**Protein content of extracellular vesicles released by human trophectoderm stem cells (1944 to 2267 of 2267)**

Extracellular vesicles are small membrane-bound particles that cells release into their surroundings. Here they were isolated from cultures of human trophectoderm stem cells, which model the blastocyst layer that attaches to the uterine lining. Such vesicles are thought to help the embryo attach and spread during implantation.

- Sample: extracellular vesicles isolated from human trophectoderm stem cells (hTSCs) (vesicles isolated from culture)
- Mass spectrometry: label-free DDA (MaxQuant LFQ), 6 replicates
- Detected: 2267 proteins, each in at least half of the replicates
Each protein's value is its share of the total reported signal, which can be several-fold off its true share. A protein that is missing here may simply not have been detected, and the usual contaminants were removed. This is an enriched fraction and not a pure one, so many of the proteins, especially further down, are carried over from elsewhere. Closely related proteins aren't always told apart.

1944. Anoctamin-10 (ANO10); 17 ppm
1945. G-protein-signaling modulator 1 (GPSM1); 17 ppm
1946. Piezo-type mechanosensitive ion channel component 1 (PIEZO1); 17 ppm
1947. Geranylgeranyl transferase type-2 subunit alpha (RABGGTA); 17 ppm
1948. Guanine nucleotide-binding protein-like 1 (GNL1); 17 ppm
1949. Bifunctional UDP-N-acetylglucosamine 2-epimerase/N-acetylmannosamine kinase (GNE); 17 ppm
1950. Thioredoxin-related transmembrane protein 1 (TMX1); 17 ppm
1951. Cytochrome b-c1 complex subunit 9 (UQCR10); 17 ppm
1952. Acidic fibroblast growth factor intracellular-binding protein (FIBP); 17 ppm
1953. Very-long-chain (3R)-3-hydroxyacyl-CoA dehydratase 3 (HACD3); 17 ppm
1954. Protein phosphatase 1F (PPM1F); 17 ppm
1955. Extracellular sulfatase Sulf-2 (SULF2); 17 ppm
1956. Equilibrative nucleobase transporter 1 (SLC43A3); 17 ppm
1957. Bleomycin hydrolase (BLMH); 17 ppm
1958. U6 snRNA-associated Sm-like protein LSm3 (LSM3); 17 ppm
1959. cAMP-dependent protein kinase catalytic subunit alpha (PRKACA); 16 ppm
1960. Ketosamine-3-kinase (FN3KRP); 16 ppm
1961. Anamorsin (CIAPIN1); 16 ppm
1962. Myeloid differentiation primary response protein MyD88 (MYD88); 16 ppm
1963. Phospholipid scramblase 1 (PLSCR1); 16 ppm
1964. Protein pelota homolog (PELO); 16 ppm
1965. MOB kinase activator 3A (MOB3A); 16 ppm
1966. Small nuclear ribonucleoprotein Sm D3 (SNRPD3); 16 ppm
1967. ER membrane protein complex subunit 2 (EMC2); 16 ppm
1968. Heterogeneous nuclear ribonucleoprotein A/B (HNRNPAB); 16 ppm
1969. Ubiquitin-like modifier-activating enzyme 7 (UBA7); 16 ppm
1970. ATP-dependent RNA helicase DHX29 (DHX29); 16 ppm
1971. EARP and GARP complex-interacting protein 1 (EIPR1); 16 ppm
1972. DNA dC->dU-editing enzyme APOBEC-3C (APOBEC3C); 16 ppm
1973. Helicase MOV-10 (MOV10); 16 ppm
1974. Ceramide synthase 2 (CERS2); 16 ppm
1975. Transmembrane protein 33 (TMEM33); 16 ppm
1976. Protein S100-A16 (S100A16); 16 ppm
1977. Podocan (PODN); 15 ppm
1978. Eukaryotic translation initiation factor 3 subunit J (EIF3J); 15 ppm
1979. Mitogen-activated protein kinase kinase kinase 20 (MAP3K20); 15 ppm
1980. Adenylate kinase 4, mitochondrial (AK4); 15 ppm
1981. Mitotic checkpoint protein BUB3 (BUB3); 15 ppm
1982. Rho GTPase-activating protein 5 (ARHGAP5); 15 ppm
1983. Fibrillin-1 (FBN1); 15 ppm
1984. FHF complex subunit HOOK interacting protein 2A (FHIP2A); 15 ppm
1985. Vasorin (VASN); 15 ppm
1986. Eukaryotic initiation factor 4A-II (EIF4A2); 15 ppm
1987. Protein shisa-4 (SHISA4); 15 ppm
1988. Pre-rRNA-processing protein TSR1 homolog (TSR1); 15 ppm
1989. Immunoglobulin-binding protein 1 (IGBP1); 15 ppm
1990. LisH domain-containing protein ARMC9 (ARMC9); 15 ppm
1991. Mitochondrial 2-oxoglutarate/malate carrier protein (SLC25A11); 15 ppm
1992. BAG family molecular chaperone regulator 5 (BAG5); 15 ppm
1993. Ras-related protein Rab-24 (RAB24); 15 ppm
1994. DNA-directed RNA polymerases I, II, and III subunit RPABC3 (POLR2H); 15 ppm
1995. Elongator complex protein 1 (ELP1); 15 ppm
1996. DNA-dependent protein kinase catalytic subunit (PRKDC); 15 ppm
1997. Acetoacetyl-CoA synthetase (AACS); 15 ppm
1998. TBC1 domain family member 15 (TBC1D15); 15 ppm
1999. Proteasome inhibitor PI31 subunit (PSMF1); 15 ppm
2000. Lysophosphatidylserine lipase ABHD12 (ABHD12); 15 ppm
2001. SH3 domain-containing kinase-binding protein 1 (SH3KBP1); 15 ppm
2002. Phosphoserine phosphatase (PSPH); 14 ppm
2003. GMP reductase 2 (GMPR2); 14 ppm
2004. Phosphopantothenate--cysteine ligase (PPCS); 14 ppm
2005. Sigma non-opioid intracellular receptor 1 (SIGMAR1); 14 ppm
2006. Large proline-rich protein BAG6 (BAG6); 14 ppm
2007. DBH-like monooxygenase protein 1 (MOXD1); 14 ppm
2008. Eukaryotic translation initiation factor 5 (EIF5); 14 ppm
2009. Endothelial protein C receptor (PROCR); 14 ppm
2010. Mitochondrial peptide methionine sulfoxide reductase (MSRA); 14 ppm
2011. Caspase-3 (CASP3); 14 ppm
2012. Adenosine deaminase (ADA); 14 ppm
2013. ATP5MF-PTCD1 readthrough (ATP5MF-PTCD1); 14 ppm
2014. Inactive tyrosine-protein kinase PRAG1 (PRAG1); 14 ppm
2015. Ankyrin repeat and IBR domain-containing protein 1 (ANKIB1); 14 ppm
2016. Guanylate kinase (GUK1); 14 ppm
2017. Interleukin enhancer-binding factor 2 (ILF2); 14 ppm
2018. Dynein light chain 2, cytoplasmic (DYNLL2); 14 ppm
2019. Protein PRR14L (PRR14L); 14 ppm
2020. DCC-interacting protein 13-alpha (APPL1); 14 ppm
2021. High mobility group protein B1 (HMGB1); 14 ppm
2022. Interleukin-10 receptor subunit beta (IL10RB); 14 ppm
2023. ADP-ribosylation factor-like protein 8B (ARL8B); 13 ppm
2024. Calcium homeostasis modulator protein 5 (CALHM5); 13 ppm
2025. Contactin-associated protein 1 (CNTNAP1); 13 ppm
2026. Oxaloacetate tautomerase FAHD2A, mitochondrial (FAHD2A/FAHD2B); 13 ppm
2027. Tetratricopeptide repeat protein 1 (TTC1); 13 ppm
2028. Vacuole membrane protein 1 (VMP1); 13 ppm
2029. STE20/SPS1-related proline-alanine-rich protein kinase (STK39); 13 ppm
2030. CD2-associated protein (CD2AP); 13 ppm
2031. Lysosomal acid glucosylceramidase (GBA1); 13 ppm
2032. Nuclear factor NF-kappa-B p100 subunit (NFKB2); 13 ppm
2033. Gremlin-1 (GREM1); 13 ppm
2034. Protein LZIC (LZIC); 13 ppm
2035. Pyroglutamyl-peptidase 1 (PGPEP1); 13 ppm
2036. Serine/threonine-protein phosphatase 2B catalytic subunit beta isoform (PPP3CB); 13 ppm
2037. Thrombospondin-3 (THBS3); 13 ppm
2038. Transmembrane protein 237 (TMEM237); 13 ppm
2039. Serine/threonine-protein kinase STK11 (STK11); 13 ppm
2040. Solute carrier family 23 member 2 (SLC23A2); 13 ppm
2041. Tubulin-folding cofactor B (TBCB); 13 ppm
2042. Pro-neuregulin-1, membrane-bound isoform (NRG1); 13 ppm
2043. Ragulator complex protein LAMTOR3 (LAMTOR3); 13 ppm
2044. E3 ubiquitin-protein ligase RNF213 (RNF213); 13 ppm
2045. BTB/POZ domain-containing adapter for CUL3-mediated RhoA degradation protein 3 (KCTD10); 13 ppm
2046. Aldehyde dehydrogenase family 3 member B1 (ALDH3B1/ALDH3B2); 12 ppm
2047. Junctional adhesion molecule C (JAM3); 12 ppm
2048. Thioredoxin-related transmembrane protein 2 (TMX2); 12 ppm
2049. Butyrophilin subfamily 3 member A1 (BTN3A1); 12 ppm
2050. Alpha- and gamma-adaptin-binding protein p34 (AAGAB); 12 ppm
2051. Serine/threonine-protein kinase PAK 4 (PAK4); 12 ppm
2052. G protein-regulated inducer of neurite outgrowth 1 (GPRIN1); 12 ppm
2053. E3 ubiquitin-protein ligase TRIM21 (TRIM21); 12 ppm
2054. Microtubule-associated protein 1 light chain 3 beta (MAP1LC3B/MAP1LC3B2/MAP1LC3A); 12 ppm
2055. Cell adhesion molecule 1 (CADM1); 12 ppm
2056. WD repeat-containing protein 20 (WDR20); 12 ppm
2057. E3 ubiquitin-protein ligase DTX3L (DTX3L); 12 ppm
2058. 5'(3')-deoxyribonucleotidase, cytosolic type (NT5C); 12 ppm
2059. Annexin A8-like protein 1 (ANXA8L1/ANXA8); 12 ppm
2060. Cytochrome c oxidase subunit 7A2, mitochondrial (COX7A2); 12 ppm
2061. Protein phosphatase 1 regulatory subunit 12C (PPP1R12C); 12 ppm
2062. Leupaxin (LPXN); 12 ppm
2063. Prefoldin subunit 5 (PFDN5); 12 ppm
2064. Pterin-4-alpha-carbinolamine dehydratase (PCBD1); 12 ppm
2065. Cytochrome c1, heme protein, mitochondrial (CYC1); 12 ppm
2066. Junctional adhesion molecule A (F11R); 12 ppm
2067. D-aminoacyl-tRNA deacylase 1 (DTD1); 12 ppm
2068. Tyrosine-protein kinase transmembrane receptor ROR2 (ROR2); 12 ppm
2069. ARF GTPase-activating protein GIT1 (GIT1); 12 ppm
2070. Phosphoribosyl pyrophosphate synthase-associated protein 1 (PRPSAP1); 12 ppm
2071. Probable bifunctional dTTP/UTP pyrophosphatase/methyltransferase protein (ASMTL); 12 ppm
2072. Dystonin (DST); 12 ppm
2073. Exostosin-1 (EXT1); 12 ppm
2074. Protein lifeguard 1 (GRINA); 12 ppm
2075. Golgi apparatus protein 1 (GLG1); 12 ppm
2076. Hsp70-binding protein 1 (HSPBP1); 11 ppm
2077. Metal transporter CNNM3 (CNNM3); 11 ppm
2078. Proteoglycan 4 (PRG4); 11 ppm
2079. Hydroxysteroid dehydrogenase-like protein 2 (HSDL2); 11 ppm
2080. Protein MON2 homolog (MON2); 11 ppm
2081. BRCA2 and CDKN1A-interacting protein (BCCIP); 11 ppm
2082. Clustered mitochondria protein homolog (CLUH); 11 ppm
2083. Ragulator complex protein LAMTOR5 (LAMTOR5); 11 ppm
2084. Mesoderm-specific transcript homolog protein (MEST); 11 ppm
2085. Sodium-coupled neutral amino acid symporter 1 (SLC38A1); 11 ppm
2086. Coiled-coil and C2 domain-containing protein 1A (CC2D1A); 11 ppm
2087. Nucleolysin TIAR (TIAL1); 11 ppm
2088. ATP-binding cassette sub-family C member 3 (ABCC3); 11 ppm
2089. Nuclear factor NF-kappa-B p105 subunit (NFKB1); 11 ppm
2090. Ras-related protein Rab-2B (RAB2B); 11 ppm
2091. Lumican (LUM); 11 ppm
2092. Ubiquitin carboxyl-terminal hydrolase isozyme L5 (UCHL5); 11 ppm
2093. 60 kDa poly(U)-binding-splicing factor (PUF60); 11 ppm
2094. 116 kDa U5 small nuclear ribonucleoprotein component (EFTUD2); 11 ppm
2095. Phosphatidylinositol 3,4,5-trisphosphate 5-phosphatase 2 (INPPL1); 10 ppm
2096. Cystathionine beta-synthase (CBS); 10 ppm
2097. Adhesion G protein-coupled receptor E2 (ADGRE2); 10 ppm
2098. Phosphomevalonate kinase (PMVK); 10 ppm
2099. Immunity-related GTPase family Q protein (IRGQ); 10 ppm
2100. Citron Rho-interacting kinase (CIT); 10 ppm
2101. Delta(14)-sterol reductase LBR (LBR); 10 ppm
2102. X-ray repair cross-complementing protein 6 (XRCC6); 10 ppm
2103. BRISC and BRCA1-A complex member 2 (BABAM2); 10 ppm
2104. NHL repeat-containing protein 2 (NHLRC2); 10 ppm
2105. Tyrosine-protein phosphatase non-receptor type 14 (PTPN14); 10 ppm
2106. Large ribosomal subunit protein uL2 (RPL8); 9.9 ppm
2107. Cdc42 effector protein 3 (CDC42EP3); 9.9 ppm
2108. Peptidyl-prolyl cis-trans isomerase-like 1 (PPIL1); 9.9 ppm
2109. WD repeat-containing protein 37 (WDR37); 9.8 ppm
2110. Ras-specific guanine nucleotide-releasing factor RalGPS2 (RALGPS2); 9.8 ppm
2111. Endophilin-B2 (SH3GLB2); 9.7 ppm
2112. NEDD8-activating enzyme E1 catalytic subunit (UBA3); 9.7 ppm
2113. Breakpoint cluster region protein (BCR); 9.7 ppm
2114. Cullin-4A (CUL4A); 9.6 ppm
2115. Ribulose-phosphate 3-epimerase (RPE/RPEL1); 9.6 ppm
2116. Enolase-phosphatase E1 (ENOPH1); 9.6 ppm
2117. NADH dehydrogenase [ubiquinone] 1 beta subcomplex subunit 9 (NDUFB9); 9.6 ppm
2118. GPI-anchor transamidase (PIGK); 9.6 ppm
2119. Bone morphogenetic protein 1 (BMP1); 9.6 ppm
2120. Striatin-3 (STRN3); 9.5 ppm
2121. Arf-GAP with SH3 domain, ANK repeat and PH domain-containing protein 1 (ASAP1); 9.5 ppm
2122. COMM domain-containing protein 4 (COMMD4); 9.5 ppm
2123. GPI-anchor transamidase component PIGS (PIGS); 9.5 ppm
2124. Glycerol kinase (GK/GK3); 9.4 ppm
2125. Ribonucleoside-diphosphate reductase subunit M2 B (RRM2B); 9.4 ppm
2126. SCY1-like protein 2 (SCYL2); 9.3 ppm
2127. Retrotransposon Gag-like protein 8C (RTL8C/RTL8B); 9.2 ppm
2128. Carnitine O-palmitoyltransferase 2, mitochondrial (CPT2); 9.1 ppm
2129. Glycylpeptide N-tetradecanoyltransferase 2 (NMT2); 9.1 ppm
2130. Catechol O-methyltransferase (COMT); 9 ppm
2131. RILP-like protein 1 (RILPL1); 9 ppm
2132. Casein kinase I isoform gamma-1 (CSNK1G1); 9 ppm
2133. AP-1 complex subunit sigma-1A (AP1S1); 8.9 ppm
2134. Lipid scramblase CLPTM1L (CLPTM1L); 8.9 ppm
2135. Sulfate transporter (SLC26A2); 8.9 ppm
2136. 3-hydroxyisobutyrate dehydrogenase, mitochondrial (HIBADH); 8.9 ppm
2137. eIF-2-alpha kinase GCN2 (EIF2AK4); 8.7 ppm
2138. Mechanosensitive cation channel TMEM63B (TMEM63B); 8.6 ppm
2139. NudC domain-containing protein 3 (NUDCD3); 8.6 ppm
2140. Serine/threonine-protein phosphatase 2A 56 kDa regulatory subunit gamma isoform (PPP2R5C); 8.6 ppm
2141. T-complex protein 11-like protein 1 (TCP11L1); 8.6 ppm
2142. 3-ketoacyl-CoA thiolase, peroxisomal (ACAA1); 8.5 ppm
2143. Phospholipid-transporting ATPase IF (ATP11B); 8.5 ppm
2144. UV excision repair protein RAD23 homolog A (RAD23A); 8.5 ppm
2145. Monoglyceride lipase (MGLL); 8.4 ppm
2146. DNA fragmentation factor subunit alpha (DFFA); 8.4 ppm
2147. Transforming growth factor beta-1 proprotein (TGFB1); 8.4 ppm
2148. GTP-binding protein RAD (RRAD); 8.4 ppm
2149. Palmitoyltransferase ZDHHC18 (ZDHHC18); 8.3 ppm
2150. Glutamate--cysteine ligase catalytic subunit (GCLC); 8.3 ppm
2151. Rapamycin-insensitive companion of mTOR (RICTOR); 8.1 ppm
2152. Nucleoporin p54 (NUP54); 8.1 ppm
2153. Sushi repeat-containing protein SRPX2 (SRPX2); 8.1 ppm
2154. Translocation protein SEC63 homolog (SEC63); 8 ppm
2155. Splicing factor 3B subunit 3 (SF3B3); 7.9 ppm
2156. Phospholipid-transporting ATPase IC (ATP8B1); 7.9 ppm
2157. Eukaryotic translation initiation factor 4 gamma 3 (EIF4G3); 7.9 ppm
2158. Transient receptor potential cation channel subfamily M member 4 (TRPM4); 7.7 ppm
2159. Vesicle transport protein GOT1B (GOLT1B); 7.7 ppm
2160. Ras-related protein Rab-4B (RAB4B); 7.6 ppm
2161. Heterogeneous nuclear ribonucleoprotein R (HNRNPR); 7.6 ppm
2162. Small nuclear ribonucleoprotein-associated protein N (SNRPN/SNRPB); 7.6 ppm
2163. NADH dehydrogenase [ubiquinone] flavoprotein 2, mitochondrial (NDUFV2); 7.5 ppm
2164. Syntaxin-3 (STX3); 7.5 ppm
2165. Serine dehydratase-like (SDSL); 7.5 ppm
2166. Endonuclease domain-containing 1 protein (ENDOD1); 7.4 ppm
2167. Inhibitor of nuclear factor kappa-B kinase subunit beta (IKBKB); 7.4 ppm
2168. Trafficking protein particle complex subunit 4 (TRAPPC4); 7.4 ppm
2169. Thiopurine S-methyltransferase (TPMT); 7.4 ppm
2170. Neurotrimin (NTM); 7.4 ppm
2171. Leucine zipper transcription factor-like protein 1 (LZTFL1); 7.3 ppm
2172. Serine/threonine-protein kinase 25 (STK25); 7.3 ppm
2173. Protein VAC14 homolog (VAC14); 7.3 ppm
2174. CDGSH iron-sulfur domain-containing protein 2 (CISD2); 7.1 ppm
2175. Dedicator of cytokinesis protein 5 (DOCK5); 7.1 ppm
2176. Opioid growth factor receptor (OGFR); 7.1 ppm
2177. Proteasomal ubiquitin receptor ADRM1 (ADRM1); 7.1 ppm
2178. Exportin-7 (XPO7); 7.1 ppm
2179. TBC1 domain family member 9B (TBC1D9B); 6.9 ppm
2180. A disintegrin and metalloproteinase with thrombospondin motifs 12 (ADAMTS12); 6.8 ppm
2181. Syntaxin-binding protein 5 (STXBP5); 6.8 ppm
2182. Ubiquitin-conjugating enzyme E2 variant 2 (UBE2V2); 6.8 ppm
2183. Tuberin (TSC2); 6.8 ppm
2184. Disks large homolog 5 (DLG5); 6.7 ppm
2185. TBC1 domain family member 13 (TBC1D13); 6.7 ppm
2186. Glutamine-dependent NAD(+) synthetase (NADSYN1); 6.7 ppm
2187. B-cell lymphoma/leukemia 10 (BCL10); 6.7 ppm
2188. 45 kDa calcium-binding protein (SDF4); 6.7 ppm
2189. Protein C10 (C12orf57); 6.7 ppm
2190. Arf-GAP with coiled-coil, ANK repeat and PH domain-containing protein 2 (ACAP2); 6.7 ppm
2191. Copine-2 (CPNE2); 6.6 ppm
2192. 4'-phosphopantetheine phosphatase (PANK4); 6.6 ppm
2193. Golgi-resident adenosine 3',5'-bisphosphate 3'-phosphatase (BPNT2); 6.6 ppm
2194. Torsin-1A (TOR1A); 6.6 ppm
2195. Centrin-2 (CETN2); 6.6 ppm
2196. Importin subunit alpha-5 (KPNA1); 6.5 ppm
2197. Vacuolar protein sorting-associated protein 45 (VPS45); 6.4 ppm
2198. Sorting nexin-12 (SNX12); 6.3 ppm
2199. E3 ubiquitin-protein ligase ARIH1 (ARIH1); 6.3 ppm
2200. N-acetylglucosamine-6-sulfatase (GNS); 6.3 ppm
2201. Alkyldihydroxyacetonephosphate synthase, peroxisomal (AGPS); 6.2 ppm
2202. 5'-3' exoribonuclease 1 (XRN1); 6.2 ppm
2203. Deoxyribose-phosphate aldolase (DERA); 6.2 ppm
2204. STE20-related kinase adapter protein alpha (STRADA); 6.1 ppm
2205. Protein transport protein Sec23B (SEC23B); 6.1 ppm
2206. Tripartite motif-containing protein 16 (TRIM16); 6.1 ppm
2207. Plexin-A3 (PLXNA3); 6.1 ppm
2208. RAB7A-interacting MON1-CCZ1 complex subunit 1 (RIMOC1); 6 ppm
2209. Pyridoxine-5'-phosphate oxidase (PNPO); 6 ppm
2210. Vacuolar protein sorting-associated protein 26C (VPS26C); 6 ppm
2211. RAC-beta serine/threonine-protein kinase (AKT2); 5.9 ppm
2212. UDP-glucuronic acid decarboxylase 1 (UXS1); 5.9 ppm
2213. Platelet endothelial aggregation receptor 1 (PEAR1); 5.8 ppm
2214. TRPM8 channel-associated factor 2 (TCAF2); 5.8 ppm
2215. Methyltransferase-like 26 (METTL26); 5.8 ppm
2216. Derlin-1 (DERL1); 5.8 ppm
2217. Rab GTPase-activating protein 1 (RABGAP1); 5.7 ppm
2218. Actin nucleation-promoting factor WASL (WASL); 5.7 ppm
2219. Zinc finger CCCH-type antiviral protein 1-like (ZC3HAV1L); 5.7 ppm
2220. E3 ubiquitin-protein ligase RNF149 (RNF149); 5.7 ppm
2221. Sorting nexin-4 (SNX4); 5.7 ppm
2222. Inosine-5'-monophosphate dehydrogenase 1 (IMPDH1); 5.7 ppm
2223. Huntingtin-interacting protein 1 (HIP1); 5.7 ppm
2224. Carboxypeptidase Z (CPZ); 5.7 ppm
2225. Phospholipid hydroperoxide glutathione peroxidase GPX4 (GPX4); 5.6 ppm
2226. Copine-8 (CPNE8); 5.6 ppm
2227. Vacuolar protein-sorting-associated protein 25 (VPS25); 5.6 ppm
2228. Alpha-1,6-mannosylglycoprotein 6-beta-N-acetylglucosaminyltransferase A (MGAT5); 5.6 ppm
2229. Semaphorin-3A (SEMA3A); 5.6 ppm
2230. ADP-ribosylhydrolase ARH3 (ADPRS); 5.6 ppm
2231. Endoplasmic reticulum metallopeptidase 1 (ERMP1); 5.4 ppm
2232. Transmembrane protein 248 (TMEM248); 5.4 ppm
2233. Voltage-dependent calcium channel beta subunit-associated regulatory protein (CBARP); 5.2 ppm
2234. Olfactomedin-like protein 3 (OLFML3); 5.2 ppm
2235. Inositol polyphosphate 1-phosphatase (INPP1); 5.1 ppm
2236. Phosphatidylinositol-3-phosphate phosphatase MTMR1 (MTMR1); 5.1 ppm
2237. Protein HGH1 homolog (HGH1); 5 ppm
2238. Mannose-P-dolichol utilization defect 1 protein (MPDU1); 4.9 ppm
2239. Esterase OVCA2 (OVCA2); 4.9 ppm
2240. Serine/threonine-protein phosphatase CPPED1 (CPPED1); 4.8 ppm
2241. MICAL-like protein 1 (MICALL1); 4.7 ppm
2242. Stathmin-2 (STMN2); 4.7 ppm
2243. Deaminated glutathione amidase (NIT1); 4.6 ppm
2244. HCLS1-binding protein 3 (HS1BP3); 4.6 ppm
2245. Arf-GAP with GTPase, ANK repeat and PH domain-containing protein 3 (AGAP3); 4.6 ppm
2246. Receptor-type tyrosine-protein phosphatase mu (PTPRM); 4.6 ppm
2247. Suppressor of fused homolog (SUFU); 4.6 ppm
2248. Protein PAT1 homolog 1 (PATL1); 4.5 ppm
2249. Serine/threonine-protein kinase 3 (STK3); 4.5 ppm
2250. Heat shock 70 kDa protein 14 (HSPA14); 4.5 ppm
2251. CTD small phosphatase-like protein (CTDSPL); 4.4 ppm
2252. TRAF-type zinc finger domain-containing protein 1 (TRAFD1); 4.3 ppm
2253. Delta-1-pyrroline-5-carboxylate synthase (ALDH18A1); 4.3 ppm
2254. Reticulophagy regulator 3 (RETREG3); 4.2 ppm
2255. Rho GTPase-activating protein SYDE1 (SYDE1); 4.1 ppm
2256. MOB kinase activator 2 (MOB2); 3.8 ppm
2257. Serine racemase (SRR); 3.7 ppm
2258. Alpha-mannosidase 2 (MAN2A1); 3.7 ppm
2259. Transportin-3 (TNPO3); 3.7 ppm
2260. Centrosomal protein of 170 kDa (CEP170); 3.6 ppm
2261. Prostamide/prostaglandin F synthase (PRXL2B); 3.4 ppm
2262. Enhancer of mRNA-decapping protein 3 (EDC3); 3.4 ppm
2263. Sperm-associated antigen 1 (SPAG1); 3.3 ppm
2264. Uncharacterized protein CXorf38 (CXorf38); 3 ppm
2265. Kinesin-like protein KIF3A (KIF3A); 2.8 ppm
2266. Intercellular adhesion molecule 5 (ICAM5); 2.4 ppm
2267. Protein FAM171A2 (FAM171A2); 2.3 ppm